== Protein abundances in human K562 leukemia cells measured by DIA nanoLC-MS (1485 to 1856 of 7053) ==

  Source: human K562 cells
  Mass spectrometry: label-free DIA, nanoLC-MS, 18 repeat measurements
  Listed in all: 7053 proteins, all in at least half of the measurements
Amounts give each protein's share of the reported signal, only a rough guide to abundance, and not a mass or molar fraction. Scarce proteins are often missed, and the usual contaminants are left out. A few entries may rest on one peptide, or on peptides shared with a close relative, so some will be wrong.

  GTF2F2 (General transcription factor IIF subunit 2) | 94 ppm
  PPP5C (Serine/threonine-protein phosphatase 5) | 94 ppm
  PLEKHA5 (Pleckstrin homology domain-containing family A member 5) | 94 ppm
  HGH1 (Protein HGH1 homolog) | 93 ppm
  GUK1 (Guanylate kinase) | 93 ppm
  ANAPC4 (Anaphase-promoting complex subunit 4) | 93 ppm
  RAD21 (Double-strand-break repair protein rad21 homolog) | 93 ppm
  YME1L1 (ATP-dependent zinc metalloprotease YME1L1) | 93 ppm
  STX7 (Syntaxin-7) | 93 ppm
  NDUFB5 (NADH dehydrogenase [ubiquinone] 1 beta subcomplex subunit 5, mitochondrial) | 93 ppm
  MAP1B (Microtubule-associated protein 1B) | 93 ppm
  H1-5 (Histone H1.5) | 93 ppm
  NUMA1 (Nuclear mitotic apparatus protein 1) | 93 ppm
  SAP130 (Histone deacetylase complex subunit SAP130) | 93 ppm
  PEX14 (Peroxisomal membrane protein PEX14) | 93 ppm
  RSU1 (Ras suppressor protein 1) | 93 ppm
  RBM10 (RNA-binding protein 10) | 93 ppm
  ATP1B3 (Sodium/potassium-transporting ATPase subunit beta-3) | 93 ppm
  NT5C (5'(3')-deoxyribonucleotidase, cytosolic type) | 93 ppm
  NOP14 (Nucleolar protein 14) | 93 ppm
  TAMM41 (Phosphatidate cytidylyltransferase, mitochondrial) | 93 ppm
  DFFA (DNA fragmentation factor subunit alpha) | 92 ppm
  RPL37A (Large ribosomal subunit protein eL43) | 92 ppm
  SYAP1 (Synapse-associated protein 1) | 92 ppm
  NDUFS3 (NADH dehydrogenase [ubiquinone] iron-sulfur protein 3, mitochondrial) | 92 ppm
  ECPAS (Proteasome adapter and scaffold protein ECM29) | 92 ppm
  LYPLAL1 (Lysophospholipase-like protein 1) | 92 ppm
  NMD3 (60S ribosomal export protein NMD3) | 92 ppm
  PTRHD1 (Putative peptidyl-tRNA hydrolase PTRHD1) | 92 ppm
  TBL1X (F-box-like/WD repeat-containing protein TBL1X) | 92 ppm
  PELP1 (Proline-, glutamic acid- and leucine-rich protein 1) | 92 ppm
  IGF2R (Cation-independent mannose-6-phosphate receptor) | 92 ppm
  RIF1 (Telomere-associated protein RIF1) | 92 ppm
  CPOX (Oxygen-dependent coproporphyrinogen-III oxidase, mitochondrial) | 92 ppm
  ZNF326 (DBIRD complex subunit ZNF326) | 92 ppm
  COPG2 (Coatomer subunit gamma-2) | 91 ppm
  HGS (Hepatocyte growth factor-regulated tyrosine kinase substrate) | 91 ppm
  IDH2 (Isocitrate dehydrogenase [NADP], mitochondrial) | 91 ppm
  SURF6 (Surfeit locus protein 6) | 91 ppm
  OGFOD1 (Prolyl 3-hydroxylase OGFOD1) | 91 ppm
  QPRT (Nicotinate-nucleotide pyrophosphorylase [carboxylating]) | 91 ppm
  POLD1 (DNA polymerase delta catalytic subunit) | 91 ppm
  KLC1 (Kinesin light chain 1) | 91 ppm
  ATG3 (Ubiquitin-like-conjugating enzyme ATG3) | 91 ppm
  CEP350 (Centrosome-associated protein 350) | 91 ppm
  XPOT (Exportin-T) | 91 ppm
  TJP1 (Tight junction protein 1) | 91 ppm
  PPT1 (Palmitoyl-protein thioesterase 1) | 91 ppm
  SLC2A1 (Solute carrier family 2, facilitated glucose transporter member 1) | 91 ppm
  PRELP (Prolargin) | 90 ppm
  GOLGA2 (Golgin subfamily A member 2) | 90 ppm
  PRRC2A (Protein PRRC2A) | 90 ppm
  M6PR (Cation-dependent mannose-6-phosphate receptor) | 90 ppm
  UTP4 (U3 small nucleolar RNA-associated protein 4 homolog) | 90 ppm
  PAPSS1 (Bifunctional 3'-phosphoadenosine 5'-phosphosulfate synthase 1) | 90 ppm
  SNX2 (Sorting nexin-2) | 90 ppm
  SELENBP1 (Methanethiol oxidase) | 90 ppm
  DYNLRB1 (Dynein light chain roadblock-type 1) | 90 ppm
  CMTR1 (Cap-specific mRNA (nucleoside-2'-O-)-methyltransferase 1) | 90 ppm
  MAGEC2 (Melanoma-associated antigen C2) | 90 ppm
  CTSZ (Cathepsin Z) | 90 ppm
  PPP1R7 (Protein phosphatase 1 regulatory subunit 7) | 90 ppm
  UNC13D (Protein unc-13 homolog D) | 90 ppm
  SYMPK (Symplekin) | 89 ppm
  LAMTOR1 (Ragulator complex protein LAMTOR1) | 89 ppm
  MTIF2 (Translation initiation factor IF-2, mitochondrial) | 89 ppm
  MRPL39 (Large ribosomal subunit protein mL39) | 89 ppm
  NDUFV2 (NADH dehydrogenase [ubiquinone] flavoprotein 2, mitochondrial) | 89 ppm
  RBX1 (E3 ubiquitin-protein ligase RBX1) | 89 ppm
  XIAP (E3 ubiquitin-protein ligase XIAP) | 89 ppm
  PRDX4 (Peroxiredoxin-4) | 89 ppm
  CIAO2A (Cytosolic iron-sulfur assembly component 2A) | 89 ppm
  PRPF3 (U4/U6 small nuclear ribonucleoprotein Prp3) | 89 ppm
  DPP3 (Dipeptidyl peptidase 3) | 89 ppm
  CMAS (N-acylneuraminate cytidylyltransferase) | 89 ppm
  PPP1R8 (Nuclear inhibitor of protein phosphatase 1) | 89 ppm
  OSGEP (tRNA N6-adenosine threonylcarbamoyltransferase) | 89 ppm
  WDR75 (WD repeat-containing protein 75) | 89 ppm
  NUP133 (Nuclear pore complex protein Nup133) | 89 ppm
  NDUFS1 (NADH-ubiquinone oxidoreductase 75 kDa subunit, mitochondrial) | 89 ppm
  COPS2 (COP9 signalosome complex subunit 2) | 89 ppm
  GTPBP4 (GTP-binding protein 4) | 89 ppm
  AFG3L2 (Mitochondrial inner membrane m-AAA protease component AFG3L2) | 88 ppm
  ANKRD17 (Ankyrin repeat domain-containing protein 17) | 88 ppm
  MKNK1 (MAP kinase-interacting serine/threonine-protein kinase 1) | 88 ppm
  TBCB (Tubulin-folding cofactor B) | 88 ppm
  DNAJA2 (DnaJ homolog subfamily A member 2) | 88 ppm
  EXD2 (Exonuclease 3'-5' domain-containing protein 2) | 88 ppm
  IPO11 (Importin-11) | 88 ppm
  RAD50 (DNA repair protein RAD50) | 88 ppm
  TACO1 (Translational activator of cytochrome c oxidase 1) | 88 ppm
  CBR1 (Carbonyl reductase [NADPH] 1) | 88 ppm
  MRPL53 (Large ribosomal subunit protein mL53) | 88 ppm
  CSNK1A1 (Casein kinase I isoform alpha) | 88 ppm
  PTPRC (Receptor-type tyrosine-protein phosphatase C) | 88 ppm
  CDC34 (Ubiquitin-conjugating enzyme E2 R1) | 88 ppm
  RPS5 (Small ribosomal subunit protein uS7) | 88 ppm
  NUCKS1 (Nuclear ubiquitous casein and cyclin-dependent kinase substrate 1) | 88 ppm
  SLC25A11 (Mitochondrial 2-oxoglutarate/malate carrier protein) | 87 ppm
  CEBPZ (CCAAT/enhancer-binding protein zeta) | 87 ppm
  PSIP1 (PC4 and SFRS1-interacting protein) | 87 ppm
  FIP1L1 (Pre-mRNA 3'-end-processing factor FIP1) | 87 ppm
  GDI1 (Rab GDP dissociation inhibitor alpha) | 87 ppm
  GATD3 (Glutamine amidotransferase-like class 1 domain-containing protein 3, mitochondrial) | 87 ppm
  SSR1 (Translocon-associated protein subunit alpha) | 87 ppm
  DYNC1I2 (Cytoplasmic dynein 1 intermediate chain 2) | 87 ppm
  USP9X (Ubiquitin carboxyl-terminal hydrolase 9X) | 87 ppm
  ALDH9A1 (4-trimethylaminobutyraldehyde dehydrogenase) | 87 ppm
  MAGI1 (Membrane-associated guanylate kinase, WW and PDZ domain-containing protein 1) | 87 ppm
  RRP1B (Ribosomal RNA processing protein 1 homolog B) | 87 ppm
  THOC5 (THO complex subunit 5) | 87 ppm
  OSBP (Oxysterol-binding protein 1) | 87 ppm
  CASP3 (Caspase-3) | 87 ppm
  TSNAX (Translin-associated protein X) | 86 ppm
  UTP15 (U3 small nucleolar RNA-associated protein 15 homolog) | 86 ppm
  COLGALT1 (Procollagen galactosyltransferase 1) | 86 ppm
  PTRH2 (Peptidyl-tRNA hydrolase 2, mitochondrial) | 86 ppm
  C3 (Complement C3) | 86 ppm
  TBL1XR1 (F-box-like/WD repeat-containing protein TBL1XR1) | 86 ppm
  CDK2AP1 (Cyclin-dependent kinase 2-associated protein 1) | 86 ppm
  CWC15 (Spliceosome-associated protein CWC15 homolog) | 86 ppm
  NOP56 (Nucleolar protein 56) | 86 ppm
  NACC1 (Nucleus accumbens-associated protein 1) | 86 ppm
  SUCLG1 (Succinate--CoA ligase [ADP/GDP-forming] subunit alpha, mitochondrial) | 86 ppm
  AP3D1 (AP-3 complex subunit delta-1) | 86 ppm
  H3-7 (Histone H3-7) | 86 ppm
  STRBP (Spermatid perinuclear RNA-binding protein) | 86 ppm
  ERAL1 (GTPase Era, mitochondrial) | 86 ppm
  ZFPL1 (Zinc finger protein-like 1) | 86 ppm
  REXO2 (Oligoribonuclease, mitochondrial) | 86 ppm
  CEP43 (Centrosomal protein 43) | 85 ppm
  CDC73 (Parafibromin) | 85 ppm
  UHRF1 (E3 ubiquitin-protein ligase UHRF1) | 85 ppm
  SEC16A (Protein transport protein Sec16A) | 85 ppm
  SPART (Spartin) | 85 ppm
  CLPX (ATP-dependent clpX-like chaperone, mitochondrial) | 85 ppm
  STAG2 (Cohesin subunit SA-2) | 85 ppm
  SLC25A13 (Electrogenic aspartate/glutamate antiporter SLC25A13, mitochondrial) | 85 ppm
  PTPN1 (Tyrosine-protein phosphatase non-receptor type 1) | 85 ppm
  TRA2A (Transformer-2 protein homolog alpha) | 85 ppm
  BPNT1 (3'(2'),5'-bisphosphate nucleotidase 1) | 85 ppm
  PDHB (Pyruvate dehydrogenase E1 component subunit beta, mitochondrial) | 85 ppm
  RAP1A (Ras-related protein Rap-1A) | 85 ppm
  OSBPL9 (Oxysterol-binding protein-related protein 9) | 85 ppm
  PTPN11 (Tyrosine-protein phosphatase non-receptor type 11) | 85 ppm
  POLR1G (DNA-directed RNA polymerase I subunit RPA34) | 84 ppm
  TOMM6 (Mitochondrial import receptor subunit TOM6 homolog) | 84 ppm
  GRWD1 (Glutamate-rich WD repeat-containing protein 1) | 84 ppm
  NNT (NAD(P) transhydrogenase, mitochondrial) | 84 ppm
  CLTCL1 (Clathrin heavy chain 2) | 84 ppm
  ASF1A (Histone chaperone ASF1A) | 84 ppm
  ACYP1 (Acylphosphatase-1) | 84 ppm
  LUC7L (Putative RNA-binding protein Luc7-like 1) | 84 ppm
  PRKAR2B (cAMP-dependent protein kinase type II-beta regulatory subunit) | 84 ppm
  PUM1 (Pumilio homolog 1) | 84 ppm
  AK3 (GTP:AMP phosphotransferase AK3, mitochondrial) | 83 ppm
  HEBP2 (Heme-binding protein 2) | 83 ppm
  WBP2 (WW domain-binding protein 2) | 83 ppm
  MTHFD1L (Monofunctional C1-tetrahydrofolate synthase, mitochondrial) | 83 ppm
  ZCCHC8 (Zinc finger CCHC domain-containing protein 8) | 83 ppm
  DCAF13 (DDB1- and CUL4-associated factor 13) | 83 ppm
  UBL4A (Ubiquitin-like protein 4A) | 83 ppm
  CDK6 (Cyclin-dependent kinase 6) | 83 ppm
  COPS3 (COP9 signalosome complex subunit 3) | 83 ppm
  ADH5 (Alcohol dehydrogenase class-3) | 83 ppm
  RAE1 (mRNA export factor RAE1) | 83 ppm
  PCBD1 (Pterin-4-alpha-carbinolamine dehydratase) | 83 ppm
  QTRT1 (Queuine tRNA-ribosyltransferase catalytic subunit 1) | 83 ppm
  GLMP (Glycosylated lysosomal membrane protein) | 83 ppm
  TTF2 (Transcription termination factor 2) | 83 ppm
  THOP1 (Thimet oligopeptidase) | 83 ppm
  CSTF3 (Cleavage stimulation factor subunit 3) | 83 ppm
  TBCE (Tubulin-specific chaperone E) | 83 ppm
  FLOT1 (Flotillin-1) | 83 ppm
  SEC23B (Protein transport protein Sec23B) | 83 ppm
  NLE1 (Notchless protein homolog 1) | 82 ppm
  WASHC2A (WASH complex subunit 2A) | 82 ppm
  DPF2 (Zinc finger protein ubi-d4) | 82 ppm
  STOML2 (Stomatin-like protein 2, mitochondrial) | 82 ppm
  SYNGR2 (Synaptogyrin-2) | 82 ppm
  ALDH1B1 (Aldehyde dehydrogenase X, mitochondrial) | 82 ppm
  MIEN1 (Migration and invasion enhancer 1) | 82 ppm
  PIP4K2A (Phosphatidylinositol 5-phosphate 4-kinase type-2 alpha) | 82 ppm
  CCDC6 (Coiled-coil domain-containing protein 6) | 82 ppm
  KNTC1 (Kinetochore-associated protein 1) | 82 ppm
  OXCT1 (Succinyl-CoA:3-ketoacid coenzyme A transferase 1, mitochondrial) | 82 ppm
  CNP (2',3'-cyclic-nucleotide 3'-phosphodiesterase) | 82 ppm
  GORAB (RAB6-interacting golgin) | 82 ppm, detected in 17 of 18
  ARID3A (AT-rich interactive domain-containing protein 3A) | 82 ppm
  GNL1 (Guanine nucleotide-binding protein-like 1) | 82 ppm
  LAS1L (Ribosomal biogenesis protein LAS1L) | 82 ppm
  DNMT1 (DNA (cytosine-5)-methyltransferase 1) | 82 ppm
  CAPN2 (Calpain-2 catalytic subunit) | 82 ppm
  RFC3 (Replication factor C subunit 3) | 82 ppm
  CSTF2T (Cleavage stimulation factor subunit 2 tau variant) | 81 ppm
  NUBP2 (Cytosolic Fe-S cluster assembly factor NUBP2) | 81 ppm
  ZNF706 (Zinc finger protein 706) | 81 ppm
  NXF1 (Nuclear RNA export factor 1) | 81 ppm
  EXOSC5 (Exosome complex component RRP46) | 81 ppm
  NDUFB3 (NADH dehydrogenase [ubiquinone] 1 beta subcomplex subunit 3) | 81 ppm
  SEPTIN11 (Septin-11) | 81 ppm
  SPATS2L (SPATS2-like protein) | 81 ppm
  PSMG3 (Proteasome assembly chaperone 3) | 81 ppm
  LYAR (Cell growth-regulating nucleolar protein) | 81 ppm
  COPS6 (COP9 signalosome complex subunit 6) | 81 ppm
  ARHGAP1 (Rho GTPase-activating protein 1) | 81 ppm
  CNOT10 (CCR4-NOT transcription complex subunit 10) | 81 ppm
  CHMP4A (Charged multivesicular body protein 4a) | 81 ppm
  ATP6V0A1 (V-type proton ATPase 116 kDa subunit a 1) | 81 ppm
  S100P (Protein S100-P) | 81 ppm
  NUP85 (Nuclear pore complex protein Nup85) | 81 ppm
  EML4 (Echinoderm microtubule-associated protein-like 4) | 80 ppm
  TRIP13 (Pachytene checkpoint protein 2 homolog) | 80 ppm
  ILKAP (Integrin-linked kinase-associated serine/threonine phosphatase 2C) | 80 ppm
  RANBP3 (Ran-binding protein 3) | 80 ppm
  WDR46 (WD repeat-containing protein 46) | 80 ppm
  THOC6 (THO complex subunit 6) | 80 ppm
  SART3 (Spliceosome associated factor 3, U4/U6 recycling protein) | 80 ppm
  ATP5MJ (ATP synthase F(0) complex subunit j, mitochondrial) | 80 ppm
  CAPN7 (Calpain-7) | 80 ppm
  PITHD1 (PITH domain-containing protein 1) | 80 ppm
  PHACTR4 (Phosphatase and actin regulator 4) | 80 ppm
  NOL11 (Nucleolar protein 11) | 80 ppm
  POLR2A (DNA-directed RNA polymerase II subunit RPB1) | 80 ppm
  ATP6V1H (V-type proton ATPase subunit H) | 80 ppm
  IGBP1 (Immunoglobulin-binding protein 1) | 80 ppm
  ATXN10 (Ataxin-10) | 80 ppm
  MRPS31 (Small ribosomal subunit protein mS31) | 80 ppm
  SMCHD1 (Structural maintenance of chromosomes flexible hinge domain-containing protein 1) | 79 ppm
  PEF1 (Peflin) | 79 ppm
  CPSF2 (Cleavage and polyadenylation specificity factor subunit 2) | 79 ppm
  NDRG2 (Protein NDRG2) | 79 ppm
  RCL1 (RNA 3'-terminal phosphate cyclase-like protein) | 79 ppm
  CDK12 (Cyclin-dependent kinase 12) | 79 ppm
  PRIM1 (DNA primase small subunit) | 79 ppm
  DNM1L (Dynamin-1-like protein) | 79 ppm
  STAT1 (Signal transducer and activator of transcription 1-alpha/beta) | 79 ppm
  PCYT1A (Choline-phosphate cytidylyltransferase A) | 79 ppm
  MAGEC1 (Melanoma-associated antigen C1) | 79 ppm
  DCAF7 (DDB1- and CUL4-associated factor 7) | 79 ppm
  STXBP2 (Syntaxin-binding protein 2) | 79 ppm
  PRKCI (Protein kinase C iota type) | 79 ppm
  PPP6R3 (Serine/threonine-protein phosphatase 6 regulatory subunit 3) | 79 ppm
  GPX4 (Phospholipid hydroperoxide glutathione peroxidase GPX4) | 79 ppm
  UBE2G2 (Ubiquitin-conjugating enzyme E2 G2) | 78 ppm
  HEXB (Beta-hexosaminidase subunit beta) | 78 ppm
  CERT1 (Ceramide transfer protein) | 78 ppm
  KEAP1 (Kelch-like ECH-associated protein 1) | 78 ppm
  KIF2A (Kinesin-like protein KIF2A) | 78 ppm
  SLX9 (Ribosome biogenesis protein SLX9 homolog) | 78 ppm
  COA4 (Cytochrome c oxidase assembly factor 4 homolog, mitochondrial) | 78 ppm
  METAP2 (Methionine aminopeptidase 2) | 78 ppm
  AAGAB (Alpha- and gamma-adaptin-binding protein p34) | 78 ppm
  MPHOSPH10 (U3 small nucleolar ribonucleoprotein protein MPP10) | 78 ppm
  POMP (Proteasome maturation protein) | 78 ppm
  AP1G1 (AP-1 complex subunit gamma-1) | 78 ppm
  PARN (Poly(A)-specific ribonuclease PARN) | 78 ppm
  PSPH (Phosphoserine phosphatase) | 78 ppm
  KIF15 (Kinesin-like protein KIF15) | 78 ppm
  PCK2 (Phosphoenolpyruvate carboxykinase [GTP], mitochondrial) | 78 ppm
  LLPH (Protein LLP homolog) | 78 ppm
  PRIM2 (DNA primase large subunit) | 78 ppm
  TMEM70 (Transmembrane protein 70, mitochondrial) | 78 ppm
  DDX56 (Probable ATP-dependent RNA helicase DDX56) | 77 ppm
  NCAPH (Condensin complex subunit 2) | 77 ppm
  SPCS3 (Signal peptidase complex subunit 3) | 77 ppm
  BCAT2 (Branched-chain-amino-acid aminotransferase, mitochondrial) | 77 ppm
  CPT1A (Carnitine O-palmitoyltransferase 1, liver isoform) | 77 ppm
  UCHL3 (Ubiquitin carboxyl-terminal hydrolase isozyme L3) | 77 ppm
  LARP7 (La-related protein 7) | 77 ppm
  DHFR (Dihydrofolate reductase) | 77 ppm
  EIF2B2 (Translation initiation factor eIF2B subunit beta) | 77 ppm
  POLR1D (DNA-directed RNA polymerases I and III subunit RPAC2) | 77 ppm
  EXOC4 (Exocyst complex component 4) | 77 ppm
  NARS2 (Asparaginyl-tRNA synthetase) | 77 ppm
  ADI1 (Acireductone dioxygenase) | 77 ppm
  FAM162A (Protein FAM162A) | 77 ppm
  ARAP1 (Arf-GAP with Rho-GAP domain, ANK repeat and PH domain-containing protein 1) | 77 ppm
  HUWE1 (E3 ubiquitin-protein ligase HUWE1) | 77 ppm
  UBFD1 (Ubiquitin domain-containing protein UBFD1) | 76 ppm
  EXOSC4 (Exosome complex component RRP41) | 76 ppm
  PUDP (Pseudouridine-5'-phosphatase) | 76 ppm
  ATP6V1E1 (V-type proton ATPase subunit E 1) | 76 ppm
  URB1 (Nucleolar pre-ribosomal-associated protein 1) | 76 ppm
  TXNL4A (Thioredoxin-like protein 4A) | 76 ppm
  RPRD1B (Regulation of nuclear pre-mRNA domain-containing protein 1B) | 76 ppm
  RBM42 (RNA-binding protein 42) | 76 ppm
  AP3B1 (AP-3 complex subunit beta-1) | 76 ppm
  MVD (Diphosphomevalonate decarboxylase) | 76 ppm
  GTF3C5 (General transcription factor 3C polypeptide 5) | 76 ppm
  CSTF1 (Cleavage stimulation factor subunit 1) | 76 ppm
  PFDN5 (Prefoldin subunit 5) | 76 ppm
  LSM14A (Protein LSM14 homolog A) | 76 ppm
  NAA25 (N-alpha-acetyltransferase 25, NatB auxiliary subunit) | 75 ppm
  LARP4B (La-related protein 4B) | 75 ppm
  TATDN1 (Deoxyribonuclease TATDN1) | 75 ppm
  USP48 (Ubiquitin carboxyl-terminal hydrolase 48) | 75 ppm
  VAPB (Vesicle-associated membrane protein-associated protein B/C) | 75 ppm
  ZNF598 (E3 ubiquitin-protein ligase ZNF598) | 75 ppm
  YY1 (Transcriptional repressor protein YY1) | 75 ppm
  FRG1 (Protein FRG1) | 75 ppm
  THOC7 (THO complex subunit 7) | 75 ppm
  CDK9 (Cyclin-dependent kinase 9) | 75 ppm
  ARMC1 (Armadillo repeat-containing protein 1) | 75 ppm
  PAM16 (Mitochondrial import inner membrane translocase subunit TIM16) | 75 ppm
  NOSIP (Nitric oxide synthase-interacting protein) | 74 ppm
  PPIL4 (Peptidyl-prolyl cis-trans isomerase-like 4) | 74 ppm
  NCAPG (Condensin complex subunit 3) | 74 ppm
  PDS5A (Sister chromatid cohesion protein PDS5 homolog A) | 74 ppm
  NDUFAF3 (NADH dehydrogenase [ubiquinone] 1 alpha subcomplex assembly factor 3) | 74 ppm
  QNG1 (Queuosine 5'-phosphate N-glycosylase/hydrolase) | 74 ppm
  RAB35 (Ras-related protein Rab-35) | 74 ppm
  KYAT3 (Kynurenine--oxoglutarate transaminase 3) | 74 ppm
  CLPP (ATP-dependent Clp protease proteolytic subunit, mitochondrial) | 74 ppm
  INTS15 (Integrator complex subunit 15) | 74 ppm
  MOV10 (Helicase MOV-10) | 74 ppm
  ARMC6 (Armadillo repeat-containing protein 6) | 74 ppm
  GCC2 (GRIP and coiled-coil domain-containing protein 2) | 74 ppm
  ECI2 (Enoyl-CoA delta isomerase 2) | 74 ppm
  LRBA (Lipopolysaccharide-responsive and beige-like anchor protein) | 74 ppm
  SUCLG2 (Succinate--CoA ligase [GDP-forming] subunit beta, mitochondrial) | 74 ppm
  RECQL (ATP-dependent DNA helicase Q1) | 74 ppm
  SCFD1 (Sec1 family domain-containing protein 1) | 74 ppm
  PPWD1 (Peptidylprolyl isomerase domain and WD repeat-containing protein 1) | 74 ppm
  MRE11 (Double-strand break repair protein MRE11) | 74 ppm
  NOP16 (Nucleolar protein 16) | 74 ppm
  HNRNPLL (Heterogeneous nuclear ribonucleoprotein L-like) | 74 ppm
  PDCL3 (Phosducin-like protein 3) | 73 ppm
  MRPL21 (Large ribosomal subunit protein bL21m) | 73 ppm
  MBNL1 (Muscleblind-like protein 1) | 73 ppm
  CBFA2T3 (Protein CBFA2T3) | 73 ppm
  MRPL1 (Large ribosomal subunit protein uL1m) | 73 ppm
  NSUN4 (5-cytosine rRNA methyltransferase NSUN4) | 73 ppm
  GFUS (GDP-L-fucose synthase) | 73 ppm
  ZNF428 (Zinc finger protein 428) | 73 ppm
  ZNF595 (Zinc finger protein 595) | 73 ppm
  ARF4 (ADP-ribosylation factor 4) | 73 ppm
  MMTAG2 (Multiple myeloma tumor-associated protein 2) | 73 ppm
  MRPL37 (Large ribosomal subunit protein mL37) | 73 ppm
  GTF2F1 (General transcription factor IIF subunit 1) | 73 ppm
  RUFY1 (RUN and FYVE domain-containing protein 1) | 73 ppm
  FIRRM (FIGNL1-interacting regulator of recombination and mitosis) | 73 ppm
  XRCC1 (DNA repair protein XRCC1) | 72 ppm
  OARD1 (ADP-ribose glycohydrolase OARD1) | 72 ppm
  GATAD2A (Transcriptional repressor p66-alpha) | 72 ppm
  ABCF3 (ATP-binding cassette sub-family F member 3) | 72 ppm
  RBM22 (Pre-mRNA-splicing factor RBM22) | 72 ppm
  VPS4A (Vacuolar protein sorting-associated protein 4A) | 72 ppm
  RELA (Transcription factor p65) | 72 ppm
  SPCS2 (Signal peptidase complex subunit 2) | 72 ppm
  DERPC (Decreased expression in renal and prostate cancer protein) | 72 ppm
  TACC3 (Transforming acidic coiled-coil-containing protein 3) | 72 ppm
  MED15 (Mediator of RNA polymerase II transcription subunit 15) | 72 ppm
  THBS1 (Thrombospondin-1) | 72 ppm
  ATP2A2 (Sarcoplasmic/endoplasmic reticulum calcium ATPase 2) | 72 ppm
  CCDC86 (Coiled-coil domain-containing protein 86) | 72 ppm
  IFT25 (Intraflagellar transport protein 25 homolog) | 72 ppm
  TRIP10 (Cdc42-interacting protein 4) | 72 ppm
  VAMP7 (Vesicle-associated membrane protein 7) | 72 ppm
  ELP1 (Elongator complex protein 1) | 72 ppm
  RPIA (Ribose-5-phosphate isomerase) | 72 ppm
  SBF1 (Myotubularin-related protein 5) | 72 ppm
  TXLNG (Gamma-taxilin) | 72 ppm
  GCDH (Glutaryl-CoA dehydrogenase, mitochondrial) | 72 ppm
  ROCK1 (Rho-associated protein kinase 1) | 71 ppm
  USP11 (Ubiquitin carboxyl-terminal hydrolase 11) | 71 ppm
  NAE1 (NEDD8-activating enzyme E1 regulatory subunit) | 71 ppm
  AQR (RNA helicase aquarius) | 71 ppm
  UNC45A (Protein unc-45 homolog A) | 71 ppm
  IDH3B (Isocitrate dehydrogenase [NAD] subunit beta, mitochondrial) | 71 ppm
  NOL9 (Polynucleotide 5'-hydroxyl-kinase NOL9) | 71 ppm
  CTU2 (Cytoplasmic tRNA 2-thiolation protein 2) | 71 ppm